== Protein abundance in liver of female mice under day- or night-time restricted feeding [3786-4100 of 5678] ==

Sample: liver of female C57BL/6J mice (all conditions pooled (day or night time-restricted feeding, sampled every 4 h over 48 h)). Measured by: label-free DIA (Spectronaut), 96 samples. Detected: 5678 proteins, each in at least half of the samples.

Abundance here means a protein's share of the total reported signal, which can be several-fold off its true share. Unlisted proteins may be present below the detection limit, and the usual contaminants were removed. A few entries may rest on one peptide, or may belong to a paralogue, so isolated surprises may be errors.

gene	amount (ppm)
Poldip3	3
Fam210a	2.9
Agfg1	2.9
Nmnat1	2.9
Lrrc8a	2.9
Emc8	2.9
Reep5	2.9
Chmp5	2.9
Clec4g	2.9
Tsnax	2.9
Ppig	2.9
Tmem177	2.9
Rmc1	2.9
Lyve1	2.9
Spink11/Spinkl	2.9
Ptprj	2.9
Lipt1	2.9
Gosr2	2.9
Mpi	2.9
Dap	2.9
Strip1	2.9
Chil3	2.9
F7	2.9
Snrpb2	2.9
Nhp2	2.9
Nhlrc3	2.9
Cd47	2.9
Magi3	2.9
Ctu2	2.9
Dgat1	2.9
Aamp	2.9
Luc7l3	2.9
Hint3	2.9
Polg2	2.9
Sco2	2.9
Wdr26	2.9
Sdf2	2.9
Gpc4	2.9
Tmem86b	2.9
Dio1	2.9
Shoc2	2.9
Elmo3	2.9
Itm2b	2.9
Krtcap2	2.8
Smarcb1	2.8
Tpcn1	2.8
Oxct1	2.8
Trappc4	2.8
Ndrg3	2.8
Hspa1b	2.8
Fgf1	2.8
Hnrnpdl	2.8
Ddx31	2.8
Rpa2	2.8
Tapbpl	2.8
Top3b	2.8
Larp7	2.8
Cox15	2.8
Trappc6b	2.8
Nucks1	2.8
Ndufaf6	2.8
Rab12	2.8
Dctpp1	2.8
Sgsh	2.8
Chmp1b1	2.8
Akt1s1	2.8
Bysl	2.8
Dnase2	2.8
Zfpl1	2.8
Hspa2	2.8
Magi1	2.8
Pdcd11	2.8
Ttc39b	2.8
Usp40	2.8
Sh3gl1	2.8
Dtymk	2.8
Myo9b	2.8
Htatsf1	2.8
Trappc13	2.8
Folr2	2.8
Commd8	2.8
Ctdsp1	2.8
Tor1a	2.8
Ntpcr	2.8
Adck5	2.8
Retreg3	2.8
Brap	2.8
Mboat7	2.8
Map4k4	2.7
Adar	2.7
Q6PIU9	2.7
Ublcp1	2.7
Ceacam1	2.7
Pank4	2.7
Atad2b	2.7
Irs1	2.7
Ralgapa2	2.7
Ehd2	2.7
Cpsf2	2.7
Snca	2.7
Mid1ip1	2.7
Pafah1b3	2.7
Nup54	2.7
Gstp3	2.7
Kti12	2.7
Nfxl1	2.7
Nucb2	2.7
Dcun1d1	2.7
Hikeshi	2.7
Triobp	2.7
Cdh5	2.7
Eif2b2	2.7
Znf326	2.7
Ranbp10	2.7
Txlna	2.7
Pik3c3	2.7
Stx5	2.7
Strn4	2.7
Thtpa	2.7
Pitpnc1	2.7
Ddx50	2.7
Pid1	2.7
Fbln5	2.7
Ddx27	2.7
Arhgap12	2.6
Hbbt1	2.6
Atp9a	2.6
Abcg8	2.6
Rnf181	2.6
Srsf9	2.6
Hectd4	2.6
Wdr45	2.6
Paxbp1	2.6
Parn	2.6
Pelp1	2.6
Heatr5a	2.6
Cpn1	2.6
Dbr1	2.6
Zfyve21	2.6
Phactr4	2.6
Golph3	2.6
Notch2	2.6
Exoc8	2.6
Mark3	2.6
Ddx18	2.6
Pdk3	2.6
Adck1	2.6
Usp33	2.6
Sh2b1	2.6
Washc3	2.6
Qrsl1	2.6
Pofut1	2.6
Sccpdh	2.6
Serpina3m	2.6
Ndufaf3	2.6
Atg16l1	2.6
Scap	2.6
Celf2	2.6
Pelo	2.6
Gatad2b	2.6
Ubxn6	2.6
Dock7	2.6
Cnot3	2.6
Epm2a	2.6
Nelfcd	2.6
Eloa	2.6
Tcea3	2.6
Igkv6-23	2.6
Papss1	2.6
Exosc5	2.6
Plod3	2.6
Pde4dip	2.6
Atp6ap1	2.6
Lims1	2.6
Dnajc10	2.5
Paf1	2.5
Ptp4a2	2.5
Atp9b	2.5
Cd5l	2.5
Pin4	2.5
Herpud1	2.5
Chchd5	2.5
Ric8a	2.5
Prg2	2.5
Naaladl2	2.5
Chd2	2.5
Pdzd11	2.5
Mcmbp	2.5
Dgat2	2.5
Dctn3	2.5
Ankrd17	2.5
Lrrfip1	2.5
Thyn1	2.5
Rwdd1	2.5
Sh3glb2	2.5
Commd10	2.5
Qpctl	2.5
Plekho2	2.5
Vps53	2.5
Plin5	2.5
Rab4b	2.5
Arfgap1	2.5
Stag2	2.5
Fat1	2.5
Kpna1	2.5
Crls1	2.5
Sil1	2.5
Stx8	2.5
Dnajc21	2.5
Sun2	2.5
Nmd3	2.5
Synrg	2.5
Atp7b	2.5
Smpdl3a	2.5
Vsig4	2.5
Abhd2	2.5
Capn7	2.5
Tep1	2.5
Cemip2	2.5
Trim56	2.5
Oard1	2.5
Rbmxl1	2.5
C1qc	2.5
Crnkl1	2.5
Nup85	2.5
Nectin2	2.5
Ifit3	2.5
Mettl27	2.5
Cfp	2.5
Ythdc2	2.5
Papola	2.5
Larp1b	2.4
Hsd3b5	2.4
Sult2a5	2.4
Smim20	2.4
Hook2	2.4
Ptp4a1	2.4
Carm1	2.4
Otud6b	2.4
Gbp6	2.4
Timmdc1	2.4
Fastkd2	2.4
Mif4gd	2.4
Itga2b	2.4
Irgq	2.4
Mtmr10	2.4
Arhgap42	2.4
Arrb2	2.4
Zbp1	2.4
Aars2	2.4
Smchd1	2.4
Commd7	2.4
Rabgap1l	2.4
Wdr43	2.4
C1ra	2.4
Vps8	2.4
Cpb2	2.4
St6gal1	2.4
Ube2o	2.4
Tbc1d10a	2.4
Rhod	2.4
Myorg	2.4
Pex12	2.4
Dipk2a	2.4
Pgam5	2.4
Hnf1a	2.4
Fbxo4	2.4
Exosc9	2.4
Rbbp5	2.4
Nbeal2	2.4
Cpeb2	2.4
Pex39	2.4
Ppp2r1b	2.4
Virma	2.4
Tpm2	2.4
Kidins220	2.4
Rbbp6	2.4
Vamp7	2.4
Keap1	2.3
Iqsec1	2.3
Luzp1	2.3
Nudt9	2.3
Slc22a7	2.3
Phka1	2.3
Dennd10	2.3
Lsg1	2.3
Zhx3	2.3
Mcm3	2.3
Stk25	2.3
Arhgef11	2.3
Mgmt	2.3
Stam2	2.3
Dock1	2.3
Atpaf2	2.3
Optn	2.3
Itga6	2.3
Mfap1a/Mfap1b	2.3
Rbm27	2.3
Rdh13	2.3
Clasp1	2.3
Sdf4	2.3
Hexim1	2.3
Anxa1	2.3
Pde4c	2.3
Phf3	2.3
Trmt5	2.3
Dhx40	2.3
Sra1	2.3
Nipbl	2.3
Ppp1r10	2.3
Podxl	2.3
Pik3cb	2.3
St3gal4	2.3
Tpd52	2.3
Ppp1r12c	2.3